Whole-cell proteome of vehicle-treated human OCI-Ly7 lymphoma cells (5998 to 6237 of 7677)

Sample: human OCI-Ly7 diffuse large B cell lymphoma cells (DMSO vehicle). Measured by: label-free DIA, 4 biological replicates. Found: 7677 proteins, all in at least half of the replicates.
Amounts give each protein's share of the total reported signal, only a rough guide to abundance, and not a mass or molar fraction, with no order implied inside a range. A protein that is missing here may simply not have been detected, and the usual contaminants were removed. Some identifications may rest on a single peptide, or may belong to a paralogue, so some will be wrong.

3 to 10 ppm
ADAT2 (tRNA-specific adenosine deaminase 2)
AP4S1 (AP-4 complex subunit sigma-1)
ATF6B (Cyclic AMP-dependent transcription factor ATF-6 beta)
CCDC32 (Coiled-coil domain-containing protein 32)
CCDC85B (Coiled-coil domain-containing protein 85B)
DCAF4 (DDB1- and CUL4-associated factor 4)
DGKD (Diacylglycerol kinase delta)
DHRS13 (Dehydrogenase/reductase SDR family member 13)
DMXL1 (DmX-like protein 1)
FAM117B (Protein FAM117B)
FBXL6 (F-box/LRR-repeat protein 6)
FCSK (L-fucose kinase)
GSE1 (Genetic suppressor element 1)
IER3IP1 (Immediate early response 3-interacting protein 1)
JADE1 (Protein Jade-1)
JADE2 (E3 ubiquitin-protein ligase Jade-2)
MILR1 (Allergin-1)
NISCH (Nischarin)
NUBPL (Iron-sulfur cluster transfer protein NUBPL)
PITPNC1 (Cytoplasmic phosphatidylinositol transfer protein 1)
PRKAR2A (cAMP-dependent protein kinase type II-alpha regulatory subunit)
SAC3D1 (SAC3 domain-containing protein 1)
SS18 (Protein SSXT)
TBC1D7 (TBC1 domain family member 7)
TMEM167B (Protein kish-B)
TRAPPC9 (Trafficking protein particle complex subunit 9)
TTYH3 (Protein tweety homolog 3)
TUBGCP5 (Gamma-tubulin complex component 5)
UBE2F (NEDD8-conjugating enzyme UBE2F)
UBXN2B (UBX domain-containing protein 2B)
USP38 (Ubiquitin carboxyl-terminal hydrolase 38)
WWOX (WW domain-containing oxidoreductase)
ZFP1 (Zinc finger protein 1 homolog)
ZNF724/ZNF85/ZNF92 (Zinc finger protein 724)

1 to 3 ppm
ABCG1 (ATP-binding cassette sub-family G member 1)
ABITRAM (Protein Abitram)
ACAD10 (Acyl-CoA dehydrogenase family member 10)
ACP5 (Tartrate-resistant acid phosphatase type 5)
AGGF1 (Angiogenic factor with G patch and FHA domains 1)
AGPAT1 (1-acyl-sn-glycerol-3-phosphate acyltransferase alpha)
AIRIM (AFG2-interacting ribosome maturation factor)
AKAP10 (A-kinase anchor protein 10, mitochondrial)
AMOTL1 (Angiomotin-like protein 1)
AMPD3 (AMP deaminase 3)
ANAPC4 (Anaphase-promoting complex subunit 4)
ANKRD46 (Ankyrin repeat domain-containing protein 46)
APAF1 (Apoptotic protease-activating factor 1)
ARF1 (ADP-ribosylation factor 1)
ARL15 (ADP-ribosylation factor-like protein 15)
ARMC9 (LisH domain-containing protein ARMC9)
ARRDC1 (Arrestin domain-containing protein 1)
ARSA (Arylsulfatase A)
ASB3 (Ankyrin repeat and SOCS box protein 3)
ASPH (Aspartyl/asparaginyl beta-hydroxylase)
ATG9A (Autophagy-related protein 9A)
ATP7A (Copper-transporting ATPase 1)
AZI2 (5-azacytidine-induced protein 2)
BCKDHB (2-oxoisovalerate dehydrogenase subunit beta, mitochondrial)
BCL2L11 (Bcl-2-like protein 11)
BTN2A1 (Butyrophilin subfamily 2 member A1)
C2orf68 (UPF0561 protein C2orf68)
C8orf82 (UPF0598 protein C8orf82)
CADPS2/CADPS (Calcium-dependent secretion activator 2)
CAMK1D (Calcium/calmodulin-dependent protein kinase type 1D)
CBLB (E3 ubiquitin-protein ligase CBL-B)
CCDC71L (Coiled-coil domain-containing protein 71L)
CCM2 (Cerebral cavernous malformations 2 protein)
CD1C (T-cell surface glycoprotein CD1c)
CD27 (CD27 antigen)
CDC25B (M-phase inducer phosphatase 2)
CDC25C (M-phase inducer phosphatase 3)
CDC26 (Anaphase-promoting complex subunit CDC26)
CDIN1 (CDAN1-interacting nuclease 1)
CEBPB (CCAAT/enhancer-binding protein beta)
CENATAC (Centrosomal AT-AC splicing factor)
CEP57 (Centrosomal protein of 57 kDa)
CFAP97 (Cilia- and flagella-associated protein 97)
CGN (Cingulin)
CHFR (E3 ubiquitin-protein ligase CHFR)
CLEC2D (C-type lectin domain family 2 member D)
CMC2 (COX assembly mitochondrial protein 2 homolog)
CMTM6 (CKLF-like MARVEL transmembrane domain-containing protein 6)
COMMD5 (COMM domain-containing protein 5)
COX16 (Cytochrome c oxidase assembly protein COX16 homolog, mitochondrial)
CTC1 (CST complex subunit CTC1)
CTH (Cystathionine gamma-lyase)
CTIF (CBP80/20-dependent translation initiation factor)
DDX11/DDX11L8 (ATP-dependent DNA helicase DDX11)
DENND10/DENND10P1 (DENN domain-containing protein 10)
DENND1C (DENN domain-containing protein 1C)
DENND4B (DENN domain-containing protein 4B)
DNMT3A/DNMT3B (DNA (cytosine-5)-methyltransferase 3A)
DPH1 (2-(3-amino-3-carboxypropyl)histidine synthase subunit 1)
DROSHA (Ribonuclease 3)
ELP5 (Elongator complex protein 5)
EMC9 (ER membrane protein complex subunit 9)
EXTL2 (Exostosin-like 2)
FAM8A1 (Protein FAM8A1)
FBXO3 (F-box only protein 3)
FOXO1/FOXO6 (Forkhead box protein O1)
GNPTG (N-acetylglucosamine-1-phosphotransferase subunit gamma)
GPATCH2 (G patch domain-containing protein 2)
GPN3 (GPN-loop GTPase 3)
GPRIN1 (G protein-regulated inducer of neurite outgrowth 1)
GTPBP8 (GTP-binding protein 8)
HABP2 (Factor VII-activating protease)
HDAC9 (Histone deacetylase 9)
HELB (DNA helicase B)
HIC2 (Hypermethylated in cancer 2 protein)
HOMER1 (Homer protein homolog 1)
HOOK2 (Protein Hook homolog 2)
HPCAL1 (Hippocalcin-like protein 1)
HPS1 (BLOC-3 complex member HPS1)
HRAS (GTPase HRas)
INTS6L (Integrator complex subunit 6-like)
IRAK1 (Interleukin-1 receptor-associated kinase 1)
IRF2BPL (Probable E3 ubiquitin-protein ligase IRF2BPL)
IRF9 (Interferon regulatory factor 9)
ITFG1 (T-cell immunomodulatory protein)
JUND (Transcription factor JunD)
KBTBD2 (Kelch repeat and BTB domain-containing protein 2)
KIAA0319L (Dyslexia-associated protein KIAA0319-like protein)
KXD1 (KxDL motif-containing protein 1)
LDLRAP1 (Low density lipoprotein receptor adapter protein 1)
LGALS9 (Galectin-9)
LHFPL2 (LHFPL tetraspan subfamily member 2 protein)
LIG4 (DNA ligase 4)
LIN37 (Protein lin-37 homolog)
LIN9 (Protein lin-9 homolog)
LONP2 (Lon protease homolog 2, peroxisomal)
LSM11 (U7 snRNA-associated Sm-like protein LSm11)
LY9 (T-lymphocyte surface antigen Ly-9)
MAPKAPK5 (MAP kinase-activated protein kinase 5)
MAPKBP1 (Mitogen-activated protein kinase-binding protein 1)
MBTD1 (MBT domain-containing protein 1)
MCPH1 (Microcephalin)
MDM4 (Protein Mdm4)
MED30 (Mediator of RNA polymerase II transcription subunit 30)
MEF2A (Myocyte-specific enhancer factor 2A)
MID1IP1 (Mid1-interacting protein 1)
MRI1 (Methylthioribose-1-phosphate isomerase)
MROH1 (Maestro heat-like repeat-containing protein family member 1)
MRPL42 (Large ribosomal subunit protein mL42)
NAA16 (N-alpha-acetyltransferase 16, NatA auxiliary subunit)
NCOA4 (Nuclear receptor coactivator 4)
NDUFAF6 (NADH dehydrogenase (ubiquinone) complex I, assembly factor 6)
NFATC4 (Nuclear factor of activated T-cells, cytoplasmic 4)
NFX1 (Transcriptional repressor NF-X1)
NME3 (Nucleoside diphosphate kinase 3)
NOTCH2 (Neurogenic locus notch homolog protein 2)
NXT2 (NTF2-related export protein 2)
OXR1 (Oxidation resistance protein 1)
PACC1 (Proton-activated chloride channel)
PANX1 (Pannexin-1)
PARP16 (Protein mono-ADP-ribosyltransferase PARP16)
PBX2 (Pre-B-cell leukemia transcription factor 2)
PDCD7 (Programmed cell death protein 7)
PIAS1/PIAS2 (E3 SUMO-protein ligase PIAS1)
PIGW (Glucosaminyl-phosphatidylinositol-acyltransferase PIGW)
PNKD (Probable thioesterase PNKD)
POLK (DNA polymerase kappa)
POLR3F (DNA-directed RNA polymerase III subunit RPC6)
PRDM15 (PR domain zinc finger protein 15)
PRDM2 (PR domain zinc finger protein 2)
PREX1 (Phosphatidylinositol 3,4,5-trisphosphate-dependent Rac exchanger 1 protein)
PRPF40B (Pre-mRNA-processing factor 40 homolog B)
PRR3 (Proline-rich protein 3)
PTAFR (Platelet-activating factor receptor)
PTPN22 (Tyrosine-protein phosphatase non-receptor type 22)
PUSL1 (tRNA pseudouridine synthase-like 1)
RAB28 (Ras-related protein Rab-28)
RAB5IF (GEL complex subunit OPTI)
RADX (RPA-related protein RADX)
RBM18 (Probable RNA-binding protein 18)
RILPL2 (RILP-like protein 2)
RIPK2 (Receptor-interacting serine/threonine-protein kinase 2)
RNF41 (E3 ubiquitin-protein ligase NRDP1)
RREB1 (Ras-responsive element-binding protein 1)
RUBCN (Run domain Beclin-1-interacting and cysteine-rich domain-containing protein)
RWDD2B (RWD domain-containing protein 2B)
SALL2 (Sal-like protein 2)
SARM1 (NAD(+) hydrolase SARM1)
SEL1L3 (Protein sel-1 homolog 3)
SELENOO (Protein adenylyltransferase SelO, mitochondrial)
SHQ1 (Protein SHQ1 homolog)
SLAIN1 (SLAIN motif-containing protein 1)
SLC16A7 (Monocarboxylate transporter 2)
SLC29A2 (Equilibrative nucleoside transporter 2)
SLC30A6 (Zinc transporter 6)
SLC35A2 (UDP-galactose translocator)
SMG5 (Nonsense-mediated mRNA decay factor SMG5)
SMYD2 (N-lysine methyltransferase SMYD2)
SPIN4 (Spindlin-4)
SPINDOC (Spindlin interactor and repressor of chromatin-binding protein)
SPOP (Speckle-type POZ protein)
SRR (Serine racemase)
STIL (SCL-interrupting locus protein)
SUFU (Suppressor of fused homolog)
SUPT7L (STAGA complex 65 subunit gamma)
SUV39H2 (Histone-lysine N-methyltransferase SUV39H2)
TAF3 (Transcription initiation factor TFIID subunit 3)
TATDN2 (3'-5' RNA nuclease TATDN2)
TERF1 (Telomeric repeat-binding factor 1)
TFDP1 (Transcription factor Dp-1)
TGIF2 (Homeobox protein TGIF2)
TLE4 (Transducin-like enhancer protein 4)
TMEM101 (Transmembrane protein 101)
TMEM106A (Transmembrane protein 106A)
TMEM138 (Transmembrane protein 138)
TMEM161B (Transmembrane protein 161B)
TMEM38A (Trimeric intracellular cation channel type A)
TMEM39A (Transmembrane protein 39A)
TMPPE (Transmembrane protein with metallophosphoesterase domain)
TMSB4X (Thymosin beta-4)
TNFAIP8L1 (Tumor necrosis factor alpha-induced protein 8-like protein 1)
TNFRSF17 (Tumor necrosis factor receptor superfamily member 17)
TNK2 (Activated CDC42 kinase 1)
TREX1 (Three-prime repair exonuclease 1)
TRIM11 (E3 ubiquitin-protein ligase TRIM11)
TRMU (Mitochondrial tRNA-specific 2-thiouridylase 1)
TRPS1 (Zinc finger transcription factor Trps1)
TSEN15 (tRNA-splicing endonuclease subunit Sen15)
TSPAN13/TSPAN31 (Tetraspanin-13)
TTC39C (Tetratricopeptide repeat protein 39C)
TTL (Tubulin--tyrosine ligase)
TWSG1 (Twisted gastrulation protein homolog 1)
UGCG (Ceramide glucosyltransferase)
UHRF2 (E3 ubiquitin-protein ligase UHRF2)
VAMP4 (Vesicle-associated membrane protein 4)
WDR45 (WD repeat domain phosphoinositide-interacting protein 4)
WDR47 (WD repeat-containing protein 47)
WIPI1 (WD repeat domain phosphoinositide-interacting protein 1)
XPR1 (Solute carrier family 53 member 1)
ZBED5 (Zinc finger BED domain-containing protein 5)
ZDHHC3 (Palmitoyltransferase ZDHHC3)
ZFP36L2 (mRNA decay activator protein ZFP36L2)
ZNF200 (Zinc finger protein 200)
ZNF414 (Zinc finger protein 414)
ZRANB3 (DNA annealing helicase and endonuclease ZRANB3)
ZZEF1 (Zinc finger ZZ-type and EF-hand domain-containing protein 1)